## FN1 – Fibronectin, Bos taurus [P07589]

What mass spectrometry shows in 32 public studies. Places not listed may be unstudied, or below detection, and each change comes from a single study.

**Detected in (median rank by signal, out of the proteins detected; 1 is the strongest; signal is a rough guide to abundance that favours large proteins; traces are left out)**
• rumen epithelium — rank 75 of 3000 (1 study)
• blastocyst — rank 88 of 2200 (2 studies, 39 to 140)
• corpus luteum — rank 90 of 1700 (1 study)
• blood serum — rank 72 of 400 (1 study)
• myoblasts — rank 260 of 4800 (1 study)
• endometrial epithelial cells — rank 160 of 1700 (1 study)
• milk (Bos mutus with Bos taurus) — rank 87 of 410 (1 study)
• cottage cheese (microbial community with Bos taurus) — rank 120 of 700 (1 study)
• blood plasma — rank 66 of 220 (2 studies, 58 to 74)
• vitreous humor — rank 160 of 1200 (1 study)
• cumulus cells — rank 300 of 2100 (1 study)
• testis — rank 450 of 4400 (1 study)
• yogurt (microbial community with Bos taurus) — rank 180 of 580 (1 study)
• foodcrust — rank 110 of 230 (1 study)
• milk — rank 160 of 410 (2 studies, 79 to 250)
• Brie cheese (microbial community with Bos taurus) — rank 320 of 1400 (1 study)
• MDBK cells — rank 560 of 3100 (1 study)
• anterior pituitary — rank 680 of 3800 (1 study)
• sour cream (microbial community with Bos taurus) — rank 250 of 400 (1 study)
• granulosa cells — rank 810 of 4100 (1 study)
• embryo — rank 600 of 1700 (1 study)
• skeletal muscle — rank 450 of 940 (1 study)
• MDBK cells (Bos taurus with Caprine alphaherpesvirus 1) — rank 920 of 3100 (1 study)
• submandibular gland — rank 1500 of 3100 (1 study)
• arcuate nucleus — rank 2100 of 4300 (1 study)
• kidney — rank 3000 of 5200 (1 study)

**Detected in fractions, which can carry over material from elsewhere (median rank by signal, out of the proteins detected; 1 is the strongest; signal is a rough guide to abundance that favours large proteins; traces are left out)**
• fetal bovine serum, small extracellular vesicles — rank 7 of 800 (1 study)
• articular cartilage, culture medium — rank 18 of 470 (1 study)
• endometrium, decellularized extracellular matrix — rank 80 of 1900 (1 study)
• ovarian cortex, decellularized extracellular matrix — rank 83 of 1900 (1 study)
• oviduct, decellularized extracellular matrix — rank 140 of 2500 (1 study)
• ovarian medulla, decellularized extracellular matrix — rank 150 of 2200 (1 study)
• blood serum, filter-retained particles — rank 120 of 1100 (1 study)
• bone, guanidine HCl extract — rank 97 of 620 (1 study)
• vitreous humor, extracellular vesicles — rank 120 of 970 (1 study)
• infant formula, extracellular vesicles — rank 140 of 480 (1 study)
• uterine fluid, extracellular vesicles — rank 280 of 1600 (2 studies, 28 to 530)
• BL20 cells, extracellular vesicles (Bos taurus with Theileria annulata) — rank 210 of 810 (1 study)

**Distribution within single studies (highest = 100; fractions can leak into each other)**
• blastocyst 100, 8-12 cell embryo 4, 4-6 cell embryo 3

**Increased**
• culture medium of knee articular cartilage explants from 1-2-week-old calves; mechanical injury vs uninjured: 1.7x (n=3)
• culture medium of knee articular cartilage explants from 1-2-week-old calves; injury plus cytokines vs untreated: 2.6x (n=3)
• culture medium of knee articular cartilage explants from 1-2-week-old calves; dexamethasone vs untreated: 3.6x (n=3)
• culture medium of knee articular cartilage explants from 1-2-week-old calves; dexamethasone vs none, both with cytokines: 4.9x (n=3); this study has 2 more such comparisons
• corpus luteum of German Fleckvieh dairy cows; estrous cycle day >18 vs day 13-17 (regression): 2.6x (n=8)
• pools of 4 in vivo-developed embryos from Holstein donor cows; blastocyst vs 8-12 cell stage: 28x (n=4)

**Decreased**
• corpus luteum of German Fleckvieh dairy cows; estrous cycle day 8-12 vs day 5-7: 1.8x (n=8)
• corpus luteum of German Fleckvieh dairy cows; pregnancy month >7 vs month 1-2: 3x (n=8)
• small extracellular vesicles isolated by ultracentrifugation from foetal bovine serum; heat inactivation after EV depletion vs no heat inactivation: 5.8x (n=3)
• small extracellular vesicles isolated by ultracentrifugation from foetal bovine serum; heat inactivation after EV depletion vs heat inactivation before EV depletion: 4.4x (n=3)

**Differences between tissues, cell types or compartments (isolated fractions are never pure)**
• Bos taurus decellularized extracellular matrix; ovarian cortex vs ovarian medulla: 2x higher (n=10)